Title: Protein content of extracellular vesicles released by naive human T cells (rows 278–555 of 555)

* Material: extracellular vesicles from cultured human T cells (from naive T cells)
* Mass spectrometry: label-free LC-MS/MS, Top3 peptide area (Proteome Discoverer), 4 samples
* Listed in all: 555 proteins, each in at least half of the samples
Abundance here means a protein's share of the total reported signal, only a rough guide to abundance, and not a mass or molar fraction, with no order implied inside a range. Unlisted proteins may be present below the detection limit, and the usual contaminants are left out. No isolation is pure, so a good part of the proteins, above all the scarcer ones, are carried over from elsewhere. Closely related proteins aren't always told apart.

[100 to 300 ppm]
Gene name	Protein	Known location
ALDH1A1	Aldehyde dehydrogenase 1A1	cytoplasm and cytosol
ATP1A1	Sodium/potassium-transporting ATPase subunit alpha-1	cell membrane and basolateral cell membrane
CD3E	T-cell surface glycoprotein CD3 epsilon chain	
CPNE3	Copine-3	nucleus and cytoplasm
CRYZ	Quinone oxidoreductase	
DPYSL2	Dihydropyrimidinase-related protein 2	cytoplasm and cytosol
EXT2	Exostosin-2	
GART	Trifunctional purine biosynthetic protein adenosine-3	
GSTM2	Glutathione S-transferase Mu 2	
HNRNPU	Heterogeneous nuclear ribonucleoprotein U	nucleus and chromosome
MTPN	Myotrophin	cytoplasm and nucleus
NAP1L1	Nucleosome assembly protein 1-like 1	
NID1	Nidogen-1	secreted and extracellular space
PDCD6	Programmed cell death protein 6	endoplasmic reticulum and cytoplasmic vesicle
PFKP	ATP-dependent 6-phosphofructokinase, platelet type	cytoplasm
PPP1CB	Serine/threonine-protein phosphatase PP1-beta catalytic subunit	cytoplasm and nucleus
PSMA6	Proteasome subunit alpha type	
PSMC3	26S protease regulatory subunit 6A	
PSMD12	26S proteasome non-ATPase regulatory subunit 12	
PTPN6	Tyrosine-protein phosphatase non-receptor type 6	cytoplasm and nucleus
RAB14	Ras-related protein Rab-14	
RALA	Ras-related protein Ral-A	cell membrane and cleavage furrow
RHOA	Transforming protein RhoA	cell membrane and cytoplasm
RPL28	Large ribosomal subunit protein eL28	cytoplasm
RPL4	Large ribosomal subunit protein uL4	cytoplasm
RPL7A	Large ribosomal subunit protein eL8	cytoplasm
RPLP0	Large ribosomal subunit protein uL10	nucleus and cytoplasm
RPLP1	Large ribosomal subunit protein P1	
RPLP2	Large ribosomal subunit protein P2	
RPS4X	Small ribosomal subunit protein eS4, X isoform	cytoplasm and nucleus
RPS9	Small ribosomal subunit protein uS4	cytoplasm and nucleus
SEMA4B	Semaphorin-4B	
SH3BGRL3	SH3 domain binding glutamic acid-rich protein like 3	
TOP1	DNA topoisomerase 1	nucleus and nucleolus
TRB	T cell receptor beta chain MC.7.G5	cell membrane
XPNPEP1	X-prolyl aminopeptidase (Aminopeptidase P) 1, soluble	

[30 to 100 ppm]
Gene	Description	Known location
ACTR1A	Alpha-centractin	
ADGRE5	Adhesion G protein-coupled receptor E5	cell membrane and secreted
ARF5	ADP-ribosylation factor 5	Golgi and cytoplasm
CD2	T-cell surface antigen CD2	cell membrane
CD37	Leukocyte antigen CD37	cell membrane
CD3D	CD3 delta	
CD5	T-cell surface glycoprotein CD5	cell membrane
CD81	CD81 antigen	
CD99	CD99 antigen	membrane
CDC37	Hsp90 co-chaperone Cdc37	cytoplasm
CDH11	Cadherin-11	cell membrane
CIB1	Calcium and integrin-binding protein 1	membrane and cell membrane
CNN2	Calponin-2	
COLEC10	Collectin-10	secreted and Golgi
COPA	Coatomer subunit alpha	
CPNE1	Copine-1	
CRIP1	Cysteine-rich protein 1	
CSE1L	Exportin-2	cytoplasm and nucleus
CYFIP1	Cytoplasmic FMR1-interacting protein 1	cytoplasm and perinuclear region
CYFIP2	Cytoplasmic FMR1-interacting protein 2	
DHX9	ATP-dependent RNA helicase A	nucleus and nucleoplasm
DKC1	H/ACA ribonucleoprotein complex subunit DKC1	nucleus and nucleolus
DNM1L	Dynamin-1-like protein	cytoplasm and cytosol
DYNC1H1	Cytoplasmic dynein 1 heavy chain 1	
EEF1D	Elongation factor 1-delta	
EFTUD2	116 kDa U5 small nuclear ribonucleoprotein component	nucleus
EPB41	Protein 4.1	
FASN	Fatty acid synthase	cytoplasm and melanosome
FLOT1	Flotillin-1	cell membrane and endosome
FLOT2	Flotillin-2	
FYN	Tyrosine-protein kinase Fyn	cytoplasm and nucleus
GANAB	Neutral alpha-glucosidase AB	endoplasmic reticulum and Golgi
GARS1	Glycine--tRNA ligase	
GLIPR2	GLI pathogenesis-related 2	
GNG2	Guanine nucleotide-binding protein G(I)/G(S)/G(O) subunit gamma-2	cell membrane
HGD	Homogentisate 1,2-dioxygenase	
HMGB2	High mobility group protein B2	nucleus and chromosome
HNRNPC	Heterogeneous nuclear ribonucleoproteins C1/C2	
HNRNPD	Heterogeneous nuclear ribonucleoprotein D0	nucleus and cytoplasm
HNRNPF	Heterogeneous nuclear ribonucleoprotein F	nucleus and nucleoplasm
HNRNPH1	Heterogeneous nuclear ribonucleoprotein H	
HSPD1	60 kDa heat shock protein, mitochondrial	
IST1	IST1 homolog	
ITGA4	Integrin alpha-4	membrane
ITGB1	Integrin beta	
KCNAB2	Voltage-gated potassium channel subunit beta-2	cytoplasm and membrane
KPNB1	Importin subunit beta-1	cytoplasm and nucleus
LCK	Tyrosine-protein kinase Lck	cell membrane and cytoplasm
LGALS1	Galectin-1	secreted and extracellular space
LGALS3BP	Galectin-3-binding protein	secreted and extracellular space
LPL	Lipoprotein lipase	cell membrane and secreted
MDH1	Malate dehydrogenase, cytoplasmic	
MMP9	Matrix metalloproteinase-9	secreted and extracellular space
MYO1D	Unconventional myosin-Id	
MYO1G	Unconventional myosin-Ig	cell membrane and cell projection
NCL	Nucleolin	
OLFML3	Olfactomedin-like protein 3	secreted
OTUB1	Ubiquitin thioesterase OTUB1	
PARK7	Parkinson disease protein 7	cell membrane and cytoplasm
PARP4	Protein mono-ADP-ribosyltransferase PARP4	cytoplasm and nucleus
PCBP2	Poly(rC)-binding protein 2	nucleus and cytoplasm
PDIA6	Protein disulfide-isomerase A6	endoplasmic reticulum and cell membrane
PHB	Prohibitin	
PPP1CC	Serine/threonine-protein phosphatase	
PRDX2	Peroxiredoxin-2	cytoplasm
PRKDC	DNA-dependent protein kinase catalytic subunit	nucleus and nucleolus
PRPF19	Pre-mRNA-processing factor 19	nucleus and nucleoplasm
PSMA2	Proteasome subunit alpha type-2	cytoplasm and nucleus
PSMA5	Proteasome subunit alpha type-5	cytoplasm and nucleus
PSMB2	Proteasome subunit beta type-2	cytoplasm and nucleus
PSMC4	26S proteasome regulatory subunit 6B	cytoplasm and nucleus
PSMC6	26S proteasome regulatory subunit 10B	cytoplasm and nucleus
PSMD2	26S proteasome non-ATPase regulatory subunit 2	
PSMD8	26S proteasome non-ATPase regulatory subunit 8	
PTMA	Thymosin alpha-1	
RAB5B	Ras-related protein Rab-5B	cell membrane and early endosome membrane
RAB5C	Ras-related protein Rab-5C	cell membrane and early endosome membrane
RACK1	Small ribosomal subunit protein RACK1	cell membrane and cytoplasm
RALB	Ras-related protein Ral-B	cell membrane and midbody
RALYL	RNA-binding Raly-like protein	
RAP2A	Ras-related protein Rap-2a	midbody and cell projection
RAP2C	Ras-related protein Rap-2c	cytoplasm and recycling endosome membrane
RHOG	Rho-related GTP-binding protein RhoG	cell membrane
RPL10	60S ribosomal protein L10	
RPL10A	Large ribosomal subunit protein uL1	cytoplasm
RPL11	60S ribosomal protein L11	
RPL12	Large ribosomal subunit protein uL11	cytoplasm
RPL22	Large ribosomal subunit protein eL22	cytoplasm
RPL32	60S ribosomal protein L32	
RPL5	Large ribosomal subunit protein uL18	cytoplasm and nucleus
RPL7	Large ribosomal subunit protein uL30	cytoplasm
RPS10-NUDT3	RPS10-NUDT3 readthrough	
RPS11	Small ribosomal subunit protein uS17	cytoplasm and nucleus
RPS15A	40S ribosomal protein S15a	
RPS18	Small ribosomal subunit protein uS13	cytoplasm
RPS20	Small ribosomal subunit protein uS10	cytoplasm
RPS25	Small ribosomal subunit protein eS25	cytoplasm
RPS3	Small ribosomal subunit protein uS3	cytoplasm and nucleus
RPS4Y1	Small ribosomal subunit protein eS4, Y isoform 1	
RPS5	40S ribosomal protein S5	
RRM1	Ribonucleoside-diphosphate reductase large subunit	cytoplasm
SEPTIN9	Septin-9	
SF3B1	Splicing factor 3B subunit 1	nucleus
SFPQ	Splicing factor, proline- and glutamine-rich	nucleus and cytoplasm
SIT1	Signaling threshold-regulating transmembrane adapter 1	cell membrane
SND1	Staphylococcal nuclease domain-containing protein 1	cytoplasm and nucleus
SNRPD1	Small nuclear ribonucleoprotein Sm D1	cytoplasm and cytosol
SNRPD3	Small nuclear ribonucleoprotein Sm D3	cytoplasm and cytosol
SNRPE	Small nuclear ribonucleoprotein E	cytoplasm and cytosol
SPN	Leukosialin	membrane and cell projection
SRSF2	Serine/arginine-rich-splicing factor 2	
STAT1	Signal transducer and activator of transcription	
STOM	Stomatin	cell membrane and cytoplasm
TKT	Transketolase	
TSPAN14	Tetraspanin-14	cell membrane
TUBB6	Tubulin beta-6 chain	
UGDH	UDP-glucose 6-dehydrogenase	
VASP	Vasodilator-stimulated phosphoprotein	cytoplasm and cytoskeleton
XRCC5	X-ray repair cross-complementing protein 5	nucleus and nucleolus

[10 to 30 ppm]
Gene name	Protein name	Known location
ADAM10	Disintegrin and metalloproteinase domain-containing protein 10	cell membrane and Golgi
AGL	Glycogen debranching enzyme	cytoplasm
AP1B1	AP-1 complex subunit beta-1	Golgi and cytoplasmic vesicle
AP2A1	AP-2 complex subunit alpha-1	cell membrane and membrane
AP2B1	AP-2 complex subunit beta	cell membrane and membrane
ARHGDIA	Rho GDP-dissociation inhibitor 1	
ATP2B1	Plasma membrane calcium-transporting ATPase 1	cell membrane and basolateral cell membrane
ATP2B4	Plasma membrane calcium-transporting ATPase 4	cell membrane and cell projection
CAND1	Cullin-associated NEDD8-dissociated protein 1	cytoplasm and nucleus
CD8A	CD8 antigen, alpha polypeptide (P32), isoform CRA_c	
COPB1	Coatomer subunit beta	cytoplasm and Golgi
COPB2	Coatomer subunit beta'	
CSK	Tyrosine-protein kinase CSK	cytoplasm and cell membrane
CSNK2A1	Casein kinase II subunit alpha	
CSNK2B	Casein kinase II subunit beta	nucleus
CYRIB	CYFIP-related Rac1 interactor B	membrane and mitochondrion
DNM2	Dynamin-2	cytoplasm and cytoskeleton
DOCK2	Dedicator of cytokinesis protein 2	endomembrane system and cytoplasm
EIF3A	Eukaryotic translation initiation factor 3 subunit A	cytoplasm
EIF3B	Eukaryotic translation initiation factor 3 subunit B	cytoplasm and stress granule
EIF3C	Eukaryotic translation initiation factor 3 subunit C	cytoplasm
EIF3L	Eukaryotic translation initiation factor 3 subunit L	cytoplasm
EIF3M	Eukaryotic translation initiation factor 3 subunit M	cytoplasm
EIF4A3	Eukaryotic initiation factor 4A-III	
EIF5	Eukaryotic translation initiation factor 5	cytoplasm
FBP1	Fructose-1,6-bisphosphatase 1	
FGR	Tyrosine-protein kinase Fgr	cell membrane and cell projection
FTL	Ferritin light chain	cytoplasmic vesicle and autophagosome
GNA13	Guanine nucleotide-binding protein subunit alpha-13	cell membrane and melanosome
GNB2L1	Guanine nucleotide-binding protein subunit beta-2-like 1	
GSTO1	Glutathione S-transferase omega-1	cytoplasm and cytosol
HLA-DRA	HLA class II histocompatibility antigen, DR alpha chain	cell membrane and endoplasmic reticulum
HLA-DRB1	HLA class II histocompatibility antigen, DRB1 beta chain	cell membrane and endoplasmic reticulum
HNRNPH2	Heterogeneous nuclear ribonucleoprotein H2	nucleus and nucleoplasm
IQGAP2	Ras GTPase-activating-like protein IQGAP2	
KARS1	Lysine--tRNA ligase	cytoplasm and cytosol
LAMA2	Laminin subunit alpha-2	
LAP3	Cytosol aminopeptidase	cytoplasm
LYN	Tyrosine-protein kinase Lyn	cell membrane and nucleus
NAMPT	Nicotinamide phosphoribosyltransferase	
NAP1L4	Nucleosome assembly protein 1-like 4	nucleus and cytoplasm
NCKAP1L	Nck-associated protein 1-like	cell membrane and cytoplasm
NOP56	Nucleolar protein 56	
NOP58	Nucleolar protein 58	nucleus and nucleolus
NRP1	Neuropilin-1	
PA2G4	Proliferation-associated protein 2G4	cytoplasm and nucleus
PARP1	Poly [ADP-ribose] polymerase 1	chromosome and nucleus
PIK3R1	Phosphatidylinositol 3-kinase regulatory subunit alpha	
PPP2CA	Serine/threonine-protein phosphatase 2A catalytic subunit alpha isoform	cytoplasm and nucleus
PSMA3	Proteasome subunit alpha type-3	cytoplasm and nucleus
PSMC1	26S proteasome regulatory subunit 4	cytoplasm and nucleus
PSMC2	26S proteasome regulatory subunit 7	
PSMD3	26S proteasome non-ATPase regulatory subunit 3	
PSMD7	26S proteasome non-ATPase regulatory subunit 7	
PURB	Transcriptional regulator protein Pur-beta	nucleus
RAP2B	Ras-related protein Rap-2b	recycling endosome membrane
RASAL3	RAS protein activator like-3	cytoplasm and cell cortex
RPL18A	60S ribosomal protein L18a	
RPL21	Large ribosomal subunit protein eL21	cytoplasm and cytosol
RPL27	Large ribosomal subunit protein eL27	cytoplasm and cytosol
RPL29	Large ribosomal subunit protein eL29	cytoplasm
RPS17	Small ribosomal subunit protein eS17	cytoplasm and nucleus
SARS1	Serine--tRNA ligase, cytoplasmic	cytoplasm and nucleus
SEPTIN2	Septin-2	cytoplasm and cytoskeleton
SERPINB1	Leukocyte elastase inhibitor	secreted and cytoplasm
SLC2A3	Solute carrier family 2, facilitated glucose transporter member 3	cell membrane and perikaryon
SLC3A2	4F2 cell-surface antigen heavy chain	
SNAP23	Synaptosomal-associated protein 23	cell membrane and synapse
SNRNP200	U5 small nuclear ribonucleoprotein 200 kDa helicase	nucleus
STK10	Serine/threonine-protein kinase 10	cell membrane
TMC6	Transmembrane channel-like protein 6	
TOP2B	DNA topoisomerase 2	
TPM3	Tropomyosin alpha-3 chain	cytoplasm and cytoskeleton
TPM4	Tropomyosin alpha-4 chain	cytoplasm and cytoskeleton
TPP2	Tripeptidyl-peptidase 2	cytoplasm and nucleus
TXN	Thioredoxin	nucleus and cytoplasm
VAMP8	Vesicle-associated membrane protein 8	
WARS1	Tryptophan--tRNA ligase, cytoplasmic	cytoplasm
YBX1	Y-box-binding protein 1	cytoplasm and nucleus

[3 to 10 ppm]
Gene	Protein	Known location
AARS1	Alanine--tRNA ligase, cytoplasmic	cytoplasm and nucleus
ADSL	Adenylosuccinate lyase	
ATP6V1A	V-type proton ATPase catalytic subunit A	cytoplasm and cytosol
CAB39	Calcium-binding protein 39	cytoplasm
CAD	CAD protein	
CANX	Calnexin	
CD6	T-cell differentiation antigen CD6	cell membrane and secreted
DPP4	Dipeptidyl peptidase 4	
EIF2S3	Eukaryotic translation initiation factor 2 subunit 3	cytoplasm and cytosol
EIF3E	Eukaryotic translation initiation factor 3 subunit E	
LARS	Leucine--tRNA ligase, cytoplasmic	
LSP1	Lymphocyte-specific protein 1	
MAP4K4	Mitogen-activated protein kinase kinase kinase kinase 4	
MON2	Protein MON2 homolog	early endosome membrane
MST4	Serine/threonine-protein kinase MST4	
NARS1	Asparagine--tRNA ligase, cytoplasmic	cytoplasm
NPEPPS	Aminopeptidase	
PEF1	Peflin	cytoplasm and endoplasmic reticulum
PPIB	Peptidyl-prolyl cis-trans isomerase	
PRPF8	Pre-mRNA-processing-splicing factor 8	nucleus
PRPS1	Ribose-phosphate pyrophosphokinase 1	
RPL35A	Large ribosomal subunit protein eL33	cytoplasm
RPL9	Large ribosomal subunit protein uL6	cytoplasm
SF3B3	Splicing factor 3B subunit 3	nucleus
SLC1A5	Neutral amino acid transporter B(0)	cell membrane and melanosome
SLC25A4	ADP/ATP translocase 1	mitochondrion and membrane
SLC25A5	ADP/ATP translocase 2	mitochondrion and membrane
SNRPF	Small nuclear ribonucleoprotein F	cytoplasm and cytosol
SNX6	Sorting nexin-6	early endosome and early endosome membrane
SRP14	Signal recognition particle 14 kDa protein	cytoplasm
STK24	Serine/threonine-protein kinase 24 12 kDa subunit	
STXBP2	Syntaxin-binding protein 2	
SYNCRIP	Heterogeneous nuclear ribonucleoprotein Q	
TFRC	Transferrin receptor protein 1	cell membrane and melanosome
TNIK	TRAF2 and NCK-interacting protein kinase	nucleus and cytoplasm
TRAC	T cell receptor alpha chain constant	cell membrane
VPS29	Vacuolar protein sorting-associated protein 29	cytoplasm and membrane
XPO1	Exportin-1	cytoplasm and nucleus

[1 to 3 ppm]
Symbol	Name	Known location
ATP5F1B	ATP synthase F(1) complex subunit beta, mitochondrial	mitochondrion
DHX15	ATP-dependent RNA helicase DHX15	nucleus and nucleolus
FHL1	Four and a half LIM domains 1	
RRAS2	Ras-related protein R-Ras2	cell membrane and Golgi
SRP68	Signal recognition particle subunit SRP68	cytoplasm and nucleus

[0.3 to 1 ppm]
Gene	Protein name
AIMP2	Aminoacyl tRNA synthase complex-interacting multifunctional protein 2